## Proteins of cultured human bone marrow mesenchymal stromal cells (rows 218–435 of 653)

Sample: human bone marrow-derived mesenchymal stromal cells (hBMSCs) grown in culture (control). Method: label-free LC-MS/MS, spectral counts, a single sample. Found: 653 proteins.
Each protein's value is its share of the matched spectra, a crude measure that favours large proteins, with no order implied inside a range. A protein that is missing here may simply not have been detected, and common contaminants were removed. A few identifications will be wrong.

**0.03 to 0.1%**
gene	protein
ABCF2	ATP-binding cassette sub-family F member 2
ACACA	Acetyl-CoA carboxylase 1
ACOT9	Acyl-coenzyme A thioesterase 9, mitochondrial
ADAMTS1	A disintegrin and metalloproteinase with thrombospondin motifs 1
ALDH1L2	Mitochondrial 10-formyltetrahydrofolate dehydrogenase
ALPL	Alkaline phosphatase, tissue-nonspecific isozyme
ALYREF	THO complex subunit 4
ANXA5	Annexin A5
AP1M1	AP-1 complex subunit mu-1
AP3B1	AP-3 complex subunit beta-1
AP3M1	AP-3 complex subunit mu-1
ARHGAP1	Rho GTPase-activating protein 1
ASCC3	Activating signal cointegrator 1 complex subunit 3
ATAD3A/ATAD3B	ATPase family AAA domain-containing protein 3A
ATP5F1B	ATP synthase F(1) complex subunit beta, mitochondrial
ATP5F1C	ATP synthase F(1) complex subunit gamma, mitochondrial
ATP5PO	ATP synthase peripheral stalk subunit OSCP, mitochondrial
BAG2	BAG family molecular chaperone regulator 2
BCLAF1	Bcl-2-associated transcription factor 1
CALM3/CALM2/CALM1	Calmodulin-3
CALR	Calreticulin
CAMK2D	Calcium/calmodulin-dependent protein kinase type II subunit delta
CAPN1	Calpain-1 catalytic subunit
CAPN2	Calpain-2 catalytic subunit
CAPZA1	F-actin-capping protein subunit alpha-1
CAV1	Caveolin-1
CCDC80	Coiled-coil domain-containing protein 80
CDC42BPB	Serine/threonine-protein kinase MRCK beta
CFL1	Cofilin-1
CNN2	Calponin-2
COL4A2	Collagen alpha-2(IV) chain
COPB1	Coatomer subunit beta
COPE	Coatomer subunit epsilon
CRTAP	Cartilage-associated protein
CRYAB	Alpha-crystallin B chain
CSNK1A1/CSNK1A1L	Casein kinase I isoform alpha
CTSA	Lysosomal protective protein
CTSD	Cathepsin D
CTTN	Src substrate cortactin
CYB5R1	NADH-cytochrome b5 reductase 1
CYB5R3	NADH-cytochrome b5 reductase 3
CYFIP1	Cytoplasmic FMR1-interacting protein 1
DARS1	Aspartate--tRNA ligase, cytoplasmic
DDOST	Dolichyl-diphosphooligosaccharide--protein glycosyltransferase 48 kDa subunit
DDX23	Probable ATP-dependent RNA helicase DDX23
DEK	Protein DEK
DHX15	ATP-dependent RNA helicase DHX15
DNAJB11	DnaJ homolog subfamily B member 11
DNAJC10	DnaJ homolog subfamily C member 10
DPM1	Dolichol-phosphate mannosyltransferase subunit 1
DRG1	Developmentally-regulated GTP-binding protein 1
DYNC1I2	Cytoplasmic dynein 1 intermediate chain 2
EEF1G	Elongation factor 1-gamma
EHD1	EH domain-containing protein 1
EHHADH	Peroxisomal bifunctional enzyme
EIF4G1	Eukaryotic translation initiation factor 4 gamma 1
EIF5B	Eukaryotic translation initiation factor 5B
ENDOG	Endonuclease G, mitochondrial
EPB41L2	Band 4.1-like protein 2
ERGIC1	Endoplasmic reticulum-Golgi intermediate compartment protein 1
EXOC1	Exocyst complex component 1
EXOC4	Exocyst complex component 4
FAM120A	Constitutive coactivator of PPAR-gamma-like protein 1
FAM98A	Protein FAM98A
FARSB	Phenylalanine--tRNA ligase beta subunit
FBL	rRNA 2'-O-methyltransferase fibrillarin
FBN1	Fibrillin-1
FHL2	Four and a half LIM domains protein 2
FLNB	Filamin-B
FLNC	Filamin-C
FLOT1	Flotillin-1
FNDC3B	Fibronectin type III domain-containing protein 3B
G6PD	Glucose-6-phosphate 1-dehydrogenase
GAS6	Growth arrest-specific protein 6
GCN1	Stalled ribosome sensor GCN1
GFPT1	Glutamine--fructose-6-phosphate aminotransferase [isomerizing] 1
GIT2	ARF GTPase-activating protein GIT2
GJA1	Gap junction alpha-1 protein
GLB1	Beta-galactosidase
GLG1	Golgi apparatus protein 1
GNB1	Guanine nucleotide-binding protein G(I)/G(S)/G(T) subunit beta-1
GPI	Glucose-6-phosphate isomerase
GPX8	Probable glutathione peroxidase 8
GTPBP1	GTP-binding protein 1
GYS1	Glycogen [starch] synthase, muscle
H2AC20/H2AC18/H2AC25/…	Histone H2A type 2-C
H4C1	Histone H4
HACD3	Very-long-chain (3R)-3-hydroxyacyl-CoA dehydratase 3
HBS1L	HBS1-like protein
HDLBP	Vigilin
HNRNPA0	Heterogeneous nuclear ribonucleoprotein A0
HNRNPC	Heterogeneous nuclear ribonucleoproteins C1/C2
HNRNPD	Heterogeneous nuclear ribonucleoprotein D0
HNRNPH1/HNRNPH2	Heterogeneous nuclear ribonucleoprotein H
HNRNPR	Heterogeneous nuclear ribonucleoprotein R
HP1BP3	Heterochromatin protein 1-binding protein 3
HSD17B11	Estradiol 17-beta-dehydrogenase 11
HTRA1	Serine protease HTRA1
IFI16	Gamma-interferon-inducible protein 16
ILF2	Interleukin enhancer-binding factor 2
ILF3	Interleukin enhancer-binding factor 3
IMMT	MICOS complex subunit MIC60
KIF2A	Kinesin-like protein KIF2A
KIF5B	Kinesin-1 heavy chain
LARS1	Leucine--tRNA ligase, cytoplasmic
LASP1	LIM and SH3 domain protein 1
LGALS1	Galectin-1
LGALS3BP	Galectin-3-binding protein
LMNB2	Lamin-B2
LOX	Protein-lysine 6-oxidase
LRP1	Prolow-density lipoprotein receptor-related protein 1
MAP1S	Microtubule-associated protein 1S
MAP7D1	MAP7 domain-containing protein 1
MTDH	Protein LYRIC
MTHFD1	C-1-tetrahydrofolate synthase, cytoplasmic
MYADM	Myeloid-associated differentiation marker
MYCBP2	E3 ubiquitin-protein ligase MYCBP2
MYO9B	Unconventional myosin-IXb
MYOF	Myoferlin
NCKAP1	Nck-associated protein 1
NCLN	BOS complex subunit NCLN
NUMB	Protein numb homolog
P3H1	Prolyl 3-hydroxylase 1
P4HA2	Prolyl 4-hydroxylase subunit alpha-2
PA2G4	Proliferation-associated protein 2G4
PARP1	Poly [ADP-ribose] polymerase 1
PC	Pyruvate carboxylase, mitochondrial
PCBP1	Poly(rC)-binding protein 1
PDIA6	Protein disulfide-isomerase A6
PDLIM5	PDZ and LIM domain protein 5
PFN1	Profilin-1
PIP4K2B	Phosphatidylinositol 5-phosphate 4-kinase type-2 beta
PIP4K2C	Phosphatidylinositol 5-phosphate 4-kinase type-2 gamma
PPIA	Peptidyl-prolyl cis-trans isomerase A
PPP1R12A	Protein phosphatase 1 regulatory subunit 12A
PRDX1	Peroxiredoxin-1
PRDX4	Peroxiredoxin-4
PRKAG1	5'-AMP-activated protein kinase subunit gamma-1
PRKRA	Interferon-inducible double-stranded RNA-dependent protein kinase activator A
PTBP1	Polypyrimidine tract-binding protein 1
PYCR1	Pyrroline-5-carboxylate reductase 1, mitochondrial
RAB11FIP5	Rab11 family-interacting protein 5
RARS1	Arginine--tRNA ligase, cytoplasmic
RBMX/RBMXL1	RNA-binding motif protein, X chromosome
RNF213	E3 ubiquitin-protein ligase RNF213
RPL10	Large ribosomal subunit protein uL16
RPL19	Large ribosomal subunit protein eL19
RPL21	Large ribosomal subunit protein eL21
RPL23	Large ribosomal subunit protein uL14
RPL23A	Large ribosomal subunit protein uL23
RPL24	Large ribosomal subunit protein eL24
RPL26/RPL26L1	Large ribosomal subunit protein uL24
RPL27A	Large ribosomal subunit protein uL15
RPL30	Large ribosomal subunit protein eL30
RPL31	Large ribosomal subunit protein eL31
RPL32	Large ribosomal subunit protein eL32
RPL37A	Large ribosomal subunit protein eL43
RPL5	Large ribosomal subunit protein uL18
RPLP1	Large ribosomal subunit protein P1
RPS12	Small ribosomal subunit protein eS12
RPS13	Small ribosomal subunit protein uS15
RPS14	Small ribosomal subunit protein uS11
RPS15A	Small ribosomal subunit protein uS8
RPS19	Small ribosomal subunit protein eS19
RPS20	Small ribosomal subunit protein uS10
RPS26/RPS26P11	Small ribosomal subunit protein eS26
RPS27	Small ribosomal subunit protein eS27
RPS27A/UBC	Ubiquitin-ribosomal protein eS31 fusion protein
RPS3A	Small ribosomal subunit protein eS1
RSU1	Ras suppressor protein 1
RTCB	RNA-splicing ligase RtcB homolog
RUVBL1	RuvB-like 1
SACS	Sacsin
SAMHD1	Deoxynucleoside triphosphate triphosphohydrolase SAMHD1
SEC24B	Protein transport protein Sec24B
SEC24D	Protein transport protein Sec24D
SERPINE1	Plasminogen activator inhibitor 1
SF3B1	Splicing factor 3B subunit 1
SF3B3	Splicing factor 3B subunit 3
SFXN3	Sideroflexin-3
SGPL1	Sphingosine-1-phosphate lyase 1
SKIC2	Superkiller complex protein 2
SKIC3	Superkiller complex protein 3
SLC25A1	Tricarboxylate transport protein, mitochondrial
SLC25A11	Mitochondrial 2-oxoglutarate/malate carrier protein
SLC25A3	Solute carrier family 25 member 3
SLC25A5	ADP/ATP translocase 2
SNRPB/SNRPN	Small nuclear ribonucleoprotein-associated proteins B and B'
SNTB2	Beta-2-syntrophin
SPATS2L	SPATS2-like protein
SRPRA	Signal recognition particle receptor subunit alpha
SRSF1	Serine/arginine-rich splicing factor 1
SRSF3	Serine/arginine-rich splicing factor 3
STT3A	Dolichyl-diphosphooligosaccharide--protein glycosyltransferase subunit STT3A
STT3B	Dolichyl-diphosphooligosaccharide--protein glycosyltransferase subunit STT3B
SUB1	Activated RNA polymerase II transcriptional coactivator p15
SUCLG1	Succinate--CoA ligase [ADP/GDP-forming] subunit alpha, mitochondrial
TAF15	TATA-binding protein-associated factor 2N
TAGLN	Transgelin
TECR	Very-long-chain enoyl-CoA reductase
TEP1	Telomerase protein component 1
THRAP3	Thyroid hormone receptor-associated protein 3
TIMP1	Metalloproteinase inhibitor 1
TLN1	Talin-1
TMEM43	Transmembrane protein 43
TNC	Tenascin
TOP1	DNA topoisomerase 1
TUBB3	Tubulin beta-3 chain
TUBB8	Tubulin beta-8 chain
UFL1	E3 UFM1-protein ligase 1
UGGT2	UDP-glucose:glycoprotein glucosyltransferase 2
UPF1	Regulator of nonsense transcripts 1
UQCRC2	Cytochrome b-c1 complex subunit 2, mitochondrial
UTRN	Utrophin
VDAC1	Non-selective voltage-gated ion channel VDAC1
VPS39	Vam6/Vps39-like protein
WDR1	WD repeat-containing protein 1
YBX1/YBX2	Y-box-binding protein 1